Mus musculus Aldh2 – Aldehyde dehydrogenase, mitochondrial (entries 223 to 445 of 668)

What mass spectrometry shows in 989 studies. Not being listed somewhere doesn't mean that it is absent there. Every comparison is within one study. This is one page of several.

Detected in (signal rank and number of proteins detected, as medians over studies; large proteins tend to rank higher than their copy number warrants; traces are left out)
  midbrain | rank 320 of 5100 (1 study)
  cortical thymic epithelial cells | rank 240 of 2900 (1 study)
  back skin | rank 270 of 3600 (1 study)
  ileum | rank 180 of 1600 (3 studies, 120 to 190)
  rectus femoris muscle | rank 240 of 2700 (1 study)
  ileum (Mus musculus with Schistosoma mansoni) | rank 150 of 1100 (1 study)
  muscle | rank 210 of 2200 (2 studies, 210 to 220)
  spinal cord neural stem cells | rank 340 of 5400 (1 study)
  synovial fluid | rank 210 of 2000 (1 study)
  ventral tegmental area | rank 270 of 3200 (1 study)
  intestinal crypts | rank 300 of 3800 (2 studies, 130 to 460)
  T cells | rank 380 of 6100 (3 studies, 290 to 2300)
  spinal cord | rank 280 of 3300 (6 studies, 210 to 520)
  granulosa cells | rank 280 of 3200 (1 study)
  J774A.1 cells | rank 280 of 3200 (2 studies, 230 to 340)
  intestinal dendritic cells | rank 120 of 580 (1 study)
  mammary xenograft tumor (Homo sapiens with Mus musculus) | rank 460 of 8100 (1 study)
  3T3-L1 adipocytes | rank 280 of 3000 (1 study)
  renal proximal tubule cells | rank 230 of 2000 (1 study)
  skin | rank 260 of 2600 (4 studies, 240 to 340)
  NIH-3T3 cells | rank 350 of 4600 (8 studies, middle half 310 to 490)
  mixed forebrain culture | rank 300 of 3300 (1 study)
  B16-F10 cells | rank 450 of 7400 (1 study)
  skeletal muscle | rank 300 of 3200 (17 studies, middle half 260 to 360)
  cerebral cortex | rank 360 of 4400 (16 studies, middle half 300 to 550)
  triceps brachii muscle | rank 240 of 2000 (1 study)
  thalamus | rank 390 of 5200 (2 studies, 290 to 500)
  dentate gyrus | rank 350 of 3800 (2 studies, 210 to 490)
  somites | rank 490 of 7500 (1 study)
  forepaw | rank 330 of 3500 (1 study)
  colonic mucus | rank 220 of 1500 (1 study)
  brain | rank 380 of 4400 (46 studies, middle half 300 to 450)
  dendritic cells | rank 130 of 560 (1 study)
  cortical astrocytes | rank 460 of 6500 (1 study)
  prefrontal cortex | rank 430 of 5600 (4 studies, 230 to 680)
  ML-1 cells | rank 480 of 7000 (1 study)
  anterior presomitic mesoderm | rank 500 of 7500 (1 study)
  MEF cells | rank 420 of 5100 (1 study)
  podocytes | rank 430 of 5500 (2 studies, 310 to 560)
  Ba/F3 cells | rank 410 of 4900 (3 studies, 180 to 420)
  embryonic fibroblasts | rank 410 of 4800 (26 studies, middle half 200 to 560)
  extensor digitorum longus muscle | rank 340 of 3400 (2 studies, 310 to 380)
  pluripotent stem cells | rank 500 of 7000 (1 study)
  pre-B cells | rank 330 of 3000 (2 studies, 160 to 510)
  bronchoalveolar lavage fluid | rank 270 of 1900 (2 studies, 61 to 470)
  neuroblastoma tumor | rank 560 of 8200 (2 studies, 460 to 670)
  cortico-hippocampal neurons | rank 390 of 3800 (1 study)
  spinal cord stem cell cultures | rank 440 of 4900 (1 study)
  olfactory bulb | rank 380 of 3600 (3 studies, 110 to 450)
  seminal vesicle | rank 150 of 560 (1 study)
  hippocampus | rank 400 of 4100 (47 studies, middle half 300 to 520)
  MPC3 cells | rank 320 of 2500 (1 study)
  cortex | rank 370 of 3400 (4 studies, 280 to 700)
  J774A.1 macrophages | rank 64 of 98 (1 study)
  ventral mesencephalon | rank 250 of 1500 (1 study)
  Th17 cells | rank 440 of 4600 (2 studies)
  corpus callosum | rank 470 of 5100 (2 studies, 320 to 610)
  striatum | rank 450 of 4700 (11 studies, middle half 400 to 540)
  posterior presomitic mesoderm | rank 570 of 7400 (1 study)
  cortical cultures (Mus musculus with Human alphaherpesvirus 1) | rank 430 of 4100 (1 study)
  neural stem cells | rank 400 of 3600 (4 studies, 260 to 1100)
  CLU177 cells | rank 440 of 4100 (1 study)
  medial forebrain bundle | rank 260 of 1500 (1 study)
  Pfa1 embryonic fibroblasts | rank 300 of 1900 (1 study)
  cornea | rank 230 of 1000 (2 studies, 220 to 230)
  MutuDC cells | rank 580 of 6400 (1 study)
  RAW264.7 cells (Mus musculus with Streptococcus suis) | rank 390 of 2800 (1 study)
  CD4+ T cells | rank 570 of 6100 (9 studies, middle half 490 to 610)
  retinal progenitor cells | rank 510 of 4700 (1 study)
  hippocampal neurons | rank 630 of 7300 (2 studies, 520 to 750)
  gastrocnemius muscle | rank 390 of 2700 (7 studies, 260 to 520)
  hippocampal slice culture | rank 310 of 1800 (1 study)
  cornea (Mus musculus with Homo sapiens) | rank 210 of 830 (1 study)
  cerebellum | rank 450 of 3600 (11 studies, middle half 380 to 500)
  medial prefrontal cortex | rank 370 of 2400 (1 study)
  nucleus accumbens | rank 310 of 1700 (4 studies, 210 to 420)
  tenocytes | rank 600 of 6200 (1 study)
  flexor digitorum brevis muscle | rank 310 of 1700 (1 study)
  pancreatic islets | rank 590 of 5700 (6 studies, 440 to 960)
  tail tendon | rank 380 of 2300 (1 study)
  caudate putamen | rank 300 of 1500 (1 study)
  frontal cortex | rank 520 of 4200 (3 studies, 480 to 620)
  nucleus pulposus | rank 520 of 4300 (1 study)
  pancreatic cancer organoids | rank 590 of 5100 (1 study)
  tibialis anterior muscle | rank 360 of 1900 (4 studies, 330 to 500)
  J774A.1 cells (Mus musculus with Mycobacterium smegmatis) | rank 170 of 430 (1 study)
  embryonic cerebral cortex | rank 660 of 6200 (2 studies, 390 to 920)
  lymph node T cells | rank 700 of 7000 (1 study)
  mIMCD-3 cells | rank 600 of 5100 (2 studies, 540 to 660)
  brainstem | rank 490 of 3300 (1 study)
  cortical neurons | rank 620 of 4900 (9 studies, middle half 380 to 650)
  cardiac outflow tract | rank 700 of 6200 (1 study)
  cortical projection neurons | rank 340 of 1400 (1 study)
  primary neurons | rank 650 of 5000 (2 studies, 170 to 1100)
  urine | rank 430 of 2000 (1 study)
  Paneth cells (Mus musculus with Salmonella enterica) | rank 660 of 4600 (1 study)
  somatosensory cortex | rank 160 of 250 (1 study)
  motor cortex | rank 450 of 2100 (1 study)
  neural progenitor cells | rank 480 of 2400 (3 studies, 180 to 790)
  cortical neurons (Mus musculus with West Nile virus) | rank 690 of 4800 (1 study)
  neocortex | rank 710 of 5100 (1 study)
  inhibitory forebrain neurons | rank 610 of 3800 (1 study)
  forebrain excitatory neurons | rank 680 of 4700 (1 study)
  MH22a cells | rank 790 of 6300 (1 study)
  spermatogonia | rank 780 of 5900 (2 studies, 340 to 1200)
  Paneth cells | rank 700 of 4600 (1 study)
  skeletal muscle fibers | rank 430 of 1700 (2 studies, 180 to 680)
  head | rank 800 of 5800 (1 study)
  intestinal smooth muscle | rank 340 of 960 (1 study)
  mammary tumor cells | rank 600 of 2800 (2 studies, 300 to 900)
  activated splenocytes | rank 820 of 5000 (1 study)
  neural retina | rank 920 of 6200 (2 studies, 800 to 1000)
  intestinal juice | rank 240 of 360 (1 study)
  saliva | rank 650 of 2700 (1 study)
  feces | rank 400 of 990 (1 study)
  Neuro-2a cells | rank 790 of 3500 (3 studies, 420 to 800)
  muscle satellite cells | rank 690 of 2700 (1 study)
  Th2 cells | rank 1100 of 7200 (2 studies, 770 to 1500)
  lens | rank 780 of 3100 (2 studies, 620 to 950)
  retina | rank 800 of 3100 (15 studies, middle half 680 to 940)
  Renca cells | rank 440 of 920 (1 study)
  T-cell blasts | rank 940 of 4100 (1 study)
  pancreatic ductal adenocarcinoma xenograft (Homo sapiens with Mus musculus) | rank 780 of 2800 (1 study)
  reticulocytes | rank 660 of 2000 (1 study)
  E0771 cells | rank 1200 of 6000 (1 study)
  Purkinje cells | rank 780 of 2600 (1 study)
  NSC-34 cells | rank 1200 of 6300 (1 study)
  hippocampal CA pyramidal cell layer | rank 960 of 3800 (1 study)
  dentate gyrus granule cell layer | rank 960 of 3700 (1 study)
  cytotoxic T cells | rank 1400 of 6700 (4 studies, 980 to 2400)
  round spermatids | rank 1500 of 6100 (2 studies, 660 to 2300)
  intestinal villus | rank 630 of 1000 (1 study)
  natural killer cells | rank 1300 of 4600 (1 study)
  cecal submucosal edema | rank 910 of 2100 (1 study)
  naive CD4+ T cells | rank 1200 of 3500 (4 studies, 700 to 1800)
  intestinal crypt (Paneth cell-enriched) | rank 640 of 1000 (1 study)
  induced regulatory T cells | rank 1200 of 3800 (1 study)
  spermatocytes | rank 1800 of 7000 (1 study)
  cerebrospinal fluid | rank 980 of 2000 (2 studies, 730 to 1200)
  CD8+ T cells | rank 2100 of 6700 (12 studies, middle half 1200 to 2400)
  peripheral nerve | rank 1400 of 2900 (1 study)
  cultured hippocampal neurons | rank 1700 of 4400 (1 study)
  hippocampal graft (Homo sapiens with Mus musculus) | rank 2500 of 7600 (1 study)
  cecal contents (microbial community with Mus musculus) | rank 1200 of 1800 (1 study)
  activated CD4+ T cells | rank 2200 of 4600 (2 studies, 2100 to 2300)
  γδT17 cells | rank 3200 of 6100 (1 study)
  MIN6 cells | rank 4700 of 8300 (1 study)

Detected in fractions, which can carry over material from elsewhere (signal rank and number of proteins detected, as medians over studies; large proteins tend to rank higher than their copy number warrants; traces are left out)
  small intestinal epithelial cells, membranes | rank 8 of 6400 (1 study)
  bone marrow, membranes | rank 10 of 8500 (1 study)
  liver, nuclear extract | rank 12 of 6500 (1 study)
  mesothelial cells, membranes | rank 13 of 6000 (1 study)
  liver, cytoplasm | rank 17 of 6600 (1 study)
  liver, mitochondria | rank 9 of 1600 (9 studies, middle half 6 to 17)
  liver, extracellular matrix | rank 13 of 2800 (1 study)
  primary hepatocytes, insoluble fraction | rank 18 of 2200 (1 study)
  kidney tubular epithelial cells, mitochondria | rank 15 of 1400 (1 study)
  lung, nuclear extract | rank 35 of 7400 (1 study)
  liver, membranes | rank 28 of 3500 (1 study)
  brain microvessels, microvascular fragments | rank 47 of 9100 (1 study)
  hepatic stellate cells, membranes | rank 35 of 3900 (1 study)
  lung, soluble fraction | rank 27 of 1900 (1 study)
  lung, insoluble fraction | rank 34 of 2000 (1 study)
  splenic dendritic cells, intracellular compartment | rank 31 of 1500 (1 study)
  kidney, mitochondria | rank 28 of 1100 (2 studies, 20 to 36)
  brown adipocytes, mitochondria | rank 48 of 3200 (1 study)
  liver, extracellular vesicles | rank 38 of 1400 (1 study)
  kidney, extracted fraction | rank 52 of 2300 (1 study)
  embryonic fibroblasts, membranes | rank 70 of 3700 (1 study)
  C2C12 cells, cytoplasm | rank 110 of 6900 (1 study)
  kidney, nuclear extract | rank 110 of 7200 (1 study)
  lung, integral membranes | rank 73 of 2200 (1 study)
  liver, nucleus | rank 84 of 2800 (1 study)
  brown adipose tissue, mitochondria | rank 56 of 1100 (7 studies, 49 to 78)
  4T1 cells, big extracellular vesicles | rank 44 of 620 (1 study)
  small intestinal epithelial cells, cytosol | rank 130 of 4900 (1 study)
  dental epithelium, cytoplasm | rank 55 of 790 (1 study)
  bone marrow-derived macrophages, phagosomes | rank 90 of 2100 (1 study)
  bone marrow neutrophils, neutrophil extracellular traps | rank 140 of 4600 (1 study)
  brain, mitochondria | rank 120 of 2400 (3 studies, 110 to 120)
  dental epithelium, nucleus | rank 110 of 2000 (1 study)
  iKras PDAC cells, OOPS organic phase | rank 140 of 2600 (1 study)
  skeletal muscle, cytosol | rank 110 of 1500 (1 study)
  liver, post-nuclear supernatant | rank 190 of 3800 (1 study)
  gonadal white adipocytes, culture medium | rank 260 of 6900 (1 study)
  urinary bladder, integral membranes | rank 140 of 1800 (1 study)
  bone marrow neutrophils, neutrophil extracellular traps (Mus musculus with SFTS virus) | rank 210 of 4200 (1 study)
  intestinal organoids, mitochondria | rank 170 of 2700 (1 study)
  tail tendon, soluble fraction | rank 180 of 2600 (1 study)
  heart, mitochondria | rank 110 of 990 (14 studies, middle half 100 to 130)
  heart, decellularized extracellular matrix | rank 180 of 2600 (1 study)
  brain, synaptic vesicles | rank 220 of 3100 (1 study)
  stem cells, chromatin | rank 280 of 4300 (1 study)
  primary myoblasts, cytoplasm | rank 260 of 3800 (1 study)
  skeletal muscle, mitochondria | rank 120 of 800 (2 studies)
  bone marrow c-Kit+ cells, culture medium | rank 140 of 1000 (1 study)
  triceps brachii muscle, soluble fraction | rank 120 of 720 (1 study)
  striatum synaptosomes, synaptosomes | rank 220 of 2500 (1 study)
  heart, membranes | rank 270 of 3800 (2 studies, 210 to 330)
  mast cell intracellular traps, secretome | rank 100 of 440 (1 study)
  heart left ventricle, soluble fraction | rank 310 of 3800 (1 study)
  striatum, synaptosomes | rank 450 of 7800 (1 study)
  cerebral cortex, synaptosomes | rank 410 of 6400 (2 studies, 310 to 510)
  hepatocytes, culture medium | rank 190 of 1400 (1 study)
  cerebral cortex, synaptoneurosomes | rank 380 of 5500 (2 studies, 190 to 570)
  embryonic stem cells, cytosol | rank 300 of 3300 (1 study)
  kidney, integral membranes | rank 220 of 1700 (1 study)
  gastrocnemius muscle, soluble fraction | rank 350 of 4300 (1 study)
  adipocytes, extracellular vesicles | rank 230 of 1800 (1 study)
  embryonic fibroblasts, chromatin gradient fraction 4 | rank 240 of 1900 (1 study)
  synaptosomes | rank 270 of 2300 (2 studies, 240 to 290)
  sciatic nerve, myelin | rank 180 of 1000 (1 study)
  hippocampus, FACS-sorted mossy fiber synaptosomes | rank 290 of 2400 (1 study)
  small intestine, extracellular vesicles | rank 180 of 900 (1 study)
  skeletal muscle, soluble fraction | rank 330 of 3100 (1 study)
  pancreas, soluble fraction | rank 390 of 4000 (1 study)
  hippocampus, synaptosomes | rank 390 of 3900 (6 studies, 310 to 700)
  frontal cortex, synaptosomes | rank 350 of 3000 (1 study)
  heart, integral membranes | rank 210 of 1100 (1 study)
  spleen, integral membranes | rank 310 of 2200 (1 study)
  tail tendon, high salt/SDS extract | rank 220 of 1100 (1 study)
  RAW264.7 cells, extracellular vesicles | rank 200 of 930 (1 study)
  splenic dendritic cells, plasma membrane | rank 250 of 1400 (1 study)
  embryonic fibroblasts, chromatin gradient fraction 5 | rank 160 of 570 (1 study)